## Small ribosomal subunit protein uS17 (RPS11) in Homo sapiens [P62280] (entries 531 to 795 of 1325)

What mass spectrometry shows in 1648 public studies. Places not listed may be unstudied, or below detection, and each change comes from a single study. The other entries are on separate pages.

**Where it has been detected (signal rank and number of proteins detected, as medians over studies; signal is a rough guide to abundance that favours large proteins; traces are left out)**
macrophages: rank 380 of 3600 (2 studies, 370 to 400)
myoblasts: rank 330 of 2700 (2 studies, 280 to 380)
endometrium: rank 400 of 4000 (1 study)
H292 cells: rank 260 of 1700 (1 study)
neural stem cell spheroids: rank 330 of 2600 (1 study)
amniotic fluid cells: rank 340 of 2700 (1 study)
Huh-7 Lunet cells: rank 340 of 2700 (1 study)
WM989-A6-G3 cells: rank 110 of 280 (1 study)
CHME3 cells: rank 400 of 3800 (1 study)
LN-229 cells: rank 290 of 2000 (2 studies, 230 to 340)
A549 cells (Homo sapiens with Human adenovirus C serotype 5): rank 490 of 5600 (1 study)
cervical squamous cell carcinoma cells: rank 520 of 6300 (1 study)
UMRC-2 cells: rank 320 of 2400 (1 study)
451Lu cells: rank 410 of 4000 (1 study)
myocardium: rank 350 of 2800 (1 study)
HEK293T cells (Homo sapiens with Severe acute respiratory syndrome coronavirus 2): rank 470 of 5200 (1 study)
KARPAS-45 cells: rank 380 of 3400 (1 study)
foreskin fibroblasts: rank 360 of 3000 (3 studies, 200 to 1200)
intervertebral disc (Homo sapiens with Mycobacterium tuberculosis): rank 250 of 1400 (1 study)
MKN cells: rank 310 of 2200 (1 study)
NUGC-4 cells: rank 320 of 2300 (1 study)
MRC-5 cells: rank 390 of 3500 (3 studies, 210 to 1600)
cardiac fibroblasts: rank 370 of 3200 (2 studies, 350 to 400)
liver metastasis: rank 560 of 7000 (1 study)
SK-BR-3 cells: rank 500 of 5600 (3 studies, 350 to 520)
cortical neurons: rank 310 of 2200 (1 study)
amnion: rank 310 of 2100 (1 study)
thyroid gland: rank 420 of 4000 (3 studies, 81 to 970)
monocyte-derived mature dendritic cells: rank 420 of 3900 (1 study)
skull: rank 440 of 4200 (2 studies, 420 to 450)
SNU-C5 cells (Homo sapiens with Escherichia coli): rank 650 of 9100 (1 study)
MDA-MB-415 cells: rank 430 of 4000 (1 study)
OVCAR-8 cells: rank 530 of 6000 (3 studies, 250 to 600)
HFFF2 cells: rank 560 of 6700 (1 study)
cardiac organoids: rank 500 of 5200 (2 studies, 270 to 720)
bile duct: rank 200 of 880 (1 study)
liver microtissues: rank 250 of 1300 (1 study)
GP2d cells: rank 540 of 6200 (1 study)
Hs 578T cells: rank 520 of 5600 (2 studies, 370 to 670)
proximal tubular epithelial cells: rank 550 of 6400 (1 study)
dental pulp stem cells: rank 460 of 4400 (1 study)
C3A cells: rank 410 of 3400 (1 study)
cortical organoids: rank 490 of 4800 (5 studies, 230 to 1000)
MDA-MB-231-LM2 cells: rank 520 of 5600 (1 study)
lymph node: rank 310 of 2000 (1 study)
epithelial cells: rank 380 of 2900 (1 study)
WPMY-1 cells: rank 390 of 3100 (1 study)
bone marrow-derived mesenchymal stromal cells: rank 180 of 650 (1 study)
MOLT-4 cells: rank 530 of 5600 (2 studies, 250 to 800)
intracellular in epithelial cells (Pseudomonas aeruginosa with Homo sapiens): rank 460 of 4200 (1 study)
CD8+ T cells: rank 340 of 2400 (4 studies, 190 to 830)
ALL-SIL cells: rank 410 of 3300 (1 study)
SW1990 cells: rank 600 of 7000 (1 study)
MKL-1 cells (Homo sapiens with Merkel cell polyomavirus): rank 450 of 3900 (1 study)
A549 cells (Homo sapiens with Simian adenovirus Y25 with Severe acute respiratory syndrome coronavirus 2): rank 570 of 6400 (1 study)
primary hepatocytes: rank 500 of 4900 (3 studies, 410 to 820)
hepatocytes: rank 430 of 3500 (7 studies, 230 to 700)
HepAD38 cells: rank 480 of 4400 (1 study)
air-liquid interface bronchial epithelial cultures (Homo sapiens with Rhinovirus C): rank 320 of 1900 (1 study)
Tig120 fibroblasts: rank 420 of 3500 (1 study)
stem cell-derived cardiomyocyte aggregates: rank 460 of 4000 (1 study)
MDA-MB-435 cells: rank 330 of 2000 (1 study)
embryoid bodies: rank 620 of 7200 (1 study)
mature scar: rank 270 of 1400 (1 study)
BPH1 cells: rank 290 of 1600 (1 study)
iPSC-derived neural cells: rank 670 of 8300 (1 study)
AsPC-1 cells: rank 460 of 4000 (3 studies, 350 to 900)
diffuse intrinsic pontine glioma cells: rank 380 of 2600 (1 study)
mature monocyte-derived dendritic cells (Homo sapiens with human herpesvirus 1): rank 450 of 3800 (1 study)
LNCaP-abl cells: rank 320 of 1900 (1 study)
hepatocyte spheroids: rank 420 of 3200 (3 studies, 420 to 530)
SNU-C5 cells: rank 660 of 8000 (1 study)
bone marrow stromal cells: rank 400 of 2800 (2 studies, 320 to 470)
epithelium overlying fibroblastic foci: rank 380 of 2500 (1 study)
lung: rank 410 of 3100 (9 studies, middle half 330 to 540)
SiHa cells: rank 280 of 1400 (1 study)
frontal lobe: rank 410 of 3000 (1 study)
HFFF-TERT fibroblasts (Homo sapiens with Human betaherpesvirus 5): rank 630 of 7000 (2 studies, 430 to 840)
IMR-32 cells: rank 430 of 3200 (1 study)
LS1034 cells: rank 670 of 7900 (1 study)
terminal ileum: rank 300 of 1500 (1 study)
lung airway cells: rank 290 of 1500 (1 study)
HFE cells: rank 310 of 1700 (1 study)
placental villi (Homo sapiens with Zika virus): rank 440 of 3200 (1 study)
WI-38 cells: rank 390 of 2500 (1 study)
iPSC-derived neuronal cells: rank 670 of 7600 (1 study)
SGBS preadipocytes: rank 390 of 2600 (1 study)
tubulointerstitium: rank 280 of 1300 (1 study)
cartilage chondrocytes: rank 430 of 3100 (1 study)
HFFF-TERT fibroblasts (Homo sapiens with Vaccinia virus): rank 650 of 6900 (2 studies, 620 to 680)
SCaBER cells: rank 570 of 5400 (1 study)
monocytes: rank 420 of 2900 (4 studies, 240 to 640)
SW480 and SW620 cells: rank 480 of 3700 (1 study)
glioblastoma: rank 460 of 3400 (8 studies, middle half 350 to 620)
jejunum: rank 100 of 160 (1 study)
iPSC-derived retinal pigment epithelium: rank 680 of 7600 (1 study)
kidney organoids: rank 500 of 3800 (2 studies, 490 to 500)
coronary artery smooth muscle cells: rank 480 of 3600 (2 studies, 450 to 520)
peripheral blood leukocytes: rank 510 of 4100 (1 study)
786-O cells: rank 320 of 1600 (3 studies, 150 to 730)
synovial fibroblasts: rank 520 of 4100 (2 studies, 350 to 680)
Ewing sarcoma xenograft tumors (Homo sapiens with Mus musculus): rank 600 of 5600 (1 study)
MO3.13 cells: rank 350 of 1800 (4 studies, 150 to 710)
lung alveoli: rank 330 of 1700 (1 study)
MEL202 R625G-DEG cells: rank 720 of 7900 (1 study)
interventricular septum: rank 600 of 5400 (1 study)
HFFF-TERT fibroblasts: rank 670 of 6900 (2 studies, 660 to 680)
liver spheroids: rank 500 of 3700 (2 studies, 230 to 760)
brain: rank 580 of 5100 (3 studies, 140 to 1000)
92-1 cells: rank 450 of 2900 (1 study)
colon organoids: rank 480 of 3300 (3 studies, 230 to 520)
cultured breast cell line: rank 700 of 6900 (1 study)
spleen: rank 480 of 3200 (1 study)
glioblastoma stem cells: rank 460 of 2900 (2 studies, 230 to 680)
K029A cells: rank 690 of 6600 (1 study)
kidney tubulointerstitium: rank 710 of 6800 (1 study)
UPMM3 cells: rank 490 of 3200 (1 study)
heart: rank 560 of 4200 (3 studies, 510 to 670)
mammary xenograft tumor (Homo sapiens with Mus musculus): rank 780 of 8100 (1 study)
small airway: rank 450 of 2600 (1 study)
trophoblast stem cells: rank 630 of 5200 (2 studies, 150 to 1100)
germinal vesicle oocytes: rank 680 of 6000 (1 study)
MCF7-TR cells: rank 310 of 1300 (1 study)
intestinal organoid monolayers (Homo sapiens with microbial community): rank 700 of 6300 (1 study)
ovary: rank 520 of 3600 (2 studies, 390 to 660)
differentiated neurons: rank 500 of 3200 (1 study)
reticulocytes: rank 300 of 1200 (1 study)
liver: rank 600 of 4700 (20 studies, middle half 430 to 840)
pancreatic tumor: rank 630 of 5100 (4 studies, 270 to 830)
peripheral blood mononuclear cells: rank 690 of 5900 (5 studies, 250 to 990)
BT-474 cells: rank 680 of 5800 (4 studies, 230 to 1400)
adrenal gland: rank 720 of 6300 (3 studies, 100 to 1300)
pluripotent stem cell-derived neurons: rank 580 of 4100 (1 study)
Huh7 cells (Homo sapiens with Poliovirus): rank 380 of 1800 (1 study)
monocyte-derived macrophages: rank 600 of 4300 (9 studies, middle half 380 to 760)
A549-hACE2 cells: rank 750 of 6700 (1 study)
endothelial cells: rank 480 of 2700 (2 studies, 260 to 690)
olfactory mucosa: rank 530 of 3300 (1 study)
A549-hACE2 cells (Homo sapiens with Severe acute respiratory syndrome coronavirus 2): rank 760 of 6700 (1 study)
colorectal tumor: rank 600 of 4000 (5 studies, 160 to 770)
cerebral cortex: rank 640 of 4600 (6 studies, 260 to 1200)
gastric tumor tissue immune cells: rank 390 of 1600 (1 study)
MSTO-211H spheroids: rank 180 of 360 (1 study)
prostate: rank 480 of 2500 (4 studies, 350 to 1000)
medial ganglionic eminence: rank 270 of 760 (1 study)
tumor-associated macrophages: rank 660 of 4700 (2 studies, 420 to 900)
NALM-6 cells: rank 870 of 8100 (1 study)
intervertebral disc: rank 360 of 1400 (1 study)
chorionic villi: rank 330 of 1100 (2 studies, 270 to 390)
intestinal epithelial cell monolayers: rank 720 of 5500 (1 study)
UPMM2 cells: rank 540 of 3000 (1 study)
B cells: rank 530 of 2900 (3 studies, 230 to 900)
iPSC-derived cortical neurons: rank 730 of 5500 (2 studies, 320 to 1200)
bronchial epithelial cells (Homo sapiens with Severe acute respiratory syndrome-related coronavirus): rank 730 of 5400 (1 study)
umbilical cord blood: rank 460 of 2200 (1 study)
metastatic pancreatic ductal adenocarcinoma tumor: rank 830 of 7000 (1 study)
skeletal muscle organoids: rank 300 of 920 (1 study)
ReN-derived astrocytes: rank 480 of 2300 (1 study)
TIG-3 cells: rank 830 of 6700 (1 study)
osteosarcoma cells: rank 860 of 7100 (1 study)
SNU-475 cells: rank 330 of 1000 (1 study)
temporal artery: rank 670 of 4200 (1 study)
colon mucosa: rank 630 of 3700 (4 studies, 340 to 1200)
sonicate fluid: rank 550 of 2700 (1 study)
bronchial epithelial cells (Homo sapiens with Severe acute respiratory syndrome coronavirus 2): rank 770 of 5400 (1 study)
2-cell embryo: rank 820 of 6100 (1 study)
PANC-1 and stellate cell co-culture: rank 490 of 2200 (1 study)
giant cell tumor of bone cells: rank 890 of 7000 (1 study)
duodenum: rank 390 of 1300 (2 studies, 370 to 410)
3D intestinal model: rank 350 of 1100 (1 study)
circulating osteoprogenitor cells: rank 580 of 2900 (1 study)
hepatic progenitor cells: rank 630 of 3400 (1 study)
MDA-MB-436 cells: rank 440 of 1600 (1 study)
nasal mucosa: rank 530 of 2400 (2 studies, 480 to 580)
thoracic aorta: rank 890 of 6800 (1 study)
kidney stone: rank 220 of 400 (1 study)
endometrial stromal cells: rank 390 of 1300 (1 study)
high-grade glioma: rank 650 of 3500 (2 studies, 550 to 760)
SW1710 cells: rank 560 of 2500 (1 study)
EBC-1 cells: rank 790 of 5000 (2 studies, 220 to 1400)
skin mast cells: rank 610 of 2900 (1 study)
teratoma: rank 660 of 3400 (1 study)
Panc 10.05 cells: rank 840 of 5500 (1 study)
chronic lymphocytic leukemia cells: rank 700 of 3800 (3 studies, 500 to 1300)
PeTa cells: rank 690 of 3700 (1 study)
HCCLM3 cells: rank 870 of 5800 (1 study)
muscle-tendon tissue: rank 620 of 3000 (1 study)
prostate tumor xenograft: rank 440 of 1500 (1 study)
acute myeloid leukemia cells: rank 750 of 4300 (1 study)
tonsil: rank 690 of 3600 (2 studies, 640 to 740)
lateral ganglionic eminence: rank 320 of 770 (1 study)
BeWo b30 cells: rank 730 of 4000 (1 study)
dorsal subventricular zone: rank 320 of 770 (1 study)
skeletal muscle myotubes: rank 680 of 3400 (2 studies, 290 to 1100)
RT-112 cells: rank 600 of 2600 (2 studies, 570 to 620)
cerebellar white matter: rank 350 of 890 (1 study)
VM-Cub-1 cells: rank 580 of 2400 (1 study)
endometrial organoids: rank 390 of 1100 (1 study)
subcutaneous adipose tissue: rank 760 of 3900 (2 studies, 740 to 780)
oral squamous cell carcinoma tissue: rank 500 of 1700 (1 study)
cultured adipocytes: rank 940 of 6000 (1 study)
craniopharyngioma: rank 730 of 3600 (1 study)
RC-K8 cells: rank 1100 of 7800 (1 study)
trophectoderm stem cells: rank 670 of 3000 (1 study)
skin: rank 670 of 3000 (13 studies, middle half 320 to 890)
brown adipocytes: rank 680 of 3100 (1 study)
small intestine epithelium: rank 370 of 890 (1 study)
soleus muscle: rank 740 of 3600 (1 study)
tumor interstitial fluid: rank 580 of 2200 (1 study)
breast: rank 630 of 2600 (5 studies, 280 to 2000)
medulloblastoma: rank 1100 of 7700 (2 studies, 490 to 1700)
thrombus: rank 600 of 2300 (1 study)
striatum: rank 360 of 840 (1 study)
3D intestinal model (Homo sapiens with Entamoeba histolytica): rank 440 of 1200 (1 study)
thyroid: rank 560 of 2000 (2 studies, 430 to 700)
paraganglioma: rank 740 of 3500 (1 study)
iPSC-derived neural stem cells: rank 490 of 1500 (1 study)
pancreatic stroma: rank 570 of 2000 (1 study)
carotid atherosclerotic plaque: rank 700 of 3000 (2 studies, 450 to 950)
ileum: rank 760 of 3500 (1 study)
kidney cortex: rank 720 of 3100 (3 studies, 520 to 790)
kidney: rank 700 of 3000 (9 studies, middle half 380 to 990)
ACH-3P cells: rank 660 of 2600 (1 study)
glomeruli: rank 450 of 1200 (4 studies, 180 to 690)
alveoli: rank 490 of 1400 (1 study)
retina: rank 830 of 4100 (2 studies, 790 to 880)
1411H cells: rank 600 of 2100 (1 study)
white matter: rank 730 of 3100 (4 studies, 560 to 1800)
dentate gyrus: rank 920 of 4900 (1 study)
gastric tumor tissue: rank 510 of 1500 (1 study)
breast lobules: rank 400 of 900 (1 study)
BT12 cells: rank 650 of 2400 (1 study)
prefrontal cortex: rank 940 of 4900 (2 studies, 880 to 1000)
iPSC-derived skeletal muscle cells: rank 460 of 1200 (1 study)
synovial membrane: rank 1100 of 7000 (1 study)
intestine: rank 660 of 2400 (2 studies, 140 to 1200)
iPSC-derived neural stem cells (Homo sapiens with Zika virus): rank 520 of 1500 (1 study)
fibroblasts (Homo sapiens with Murine respirovirus): rank 1200 of 7300 (1 study)
lymphoblastoid cells: rank 830 of 3600 (2 studies, 720 to 940)
olfactory neuroepithelial cells: rank 750 of 2900 (1 study)
bone marrow stromal stem cells: rank 840 of 3700 (1 study)
Flp-In T-REx 293 cells: rank 1300 of 8300 (1 study)
saliva: rank 480 of 1200 (1 study)
iPSC-derived neural stem cells (Homo sapiens with Dengue virus): rank 540 of 1500 (1 study)
meninges: rank 740 of 2800 (2 studies, 410 to 1100)
JJN-3 cells: rank 1300 of 8400 (1 study)
SUIT-2.028 cells: rank 590 of 1700 (1 study)
SNU-387 cells: rank 1100 of 6300 (2 studies, 180 to 2100)
choroid plexus organoids: rank 1200 of 6300 (1 study)
lymph node perfusate: rank 560 of 1500 (1 study)
UPMD2 cells: rank 820 of 3200 (1 study)
OSU-CLL cells: rank 420 of 840 (1 study)
inner annulus fibrosus: rank 460 of 970 (1 study)
cerebellar cortex: rank 410 of 790 (1 study)
RERF-LC-KJ cells: rank 840 of 3300 (1 study)
sensorimotor cortex: rank 830 of 3200 (1 study)
oocytes: rank 640 of 1900 (1 study)
sperm: rank 850 of 3300 (8 studies, middle half 640 to 1100)
tear fluid: rank 810 of 3000 (5 studies, 460 to 1500)
urothelial tumor cells: rank 900 of 3700 (1 study)
internal thoracic artery endothelial cells: rank 810 of 3000 (1 study)
cartilage: rank 370 of 620 (1 study)
retinal pigment epithelium: rank 1300 of 7100 (1 study)
THP-1 macrophages (Homo sapiens with Vaccinia virus): rank 1300 of 7200 (1 study)
uterine fluid: rank 750 of 2400 (1 study)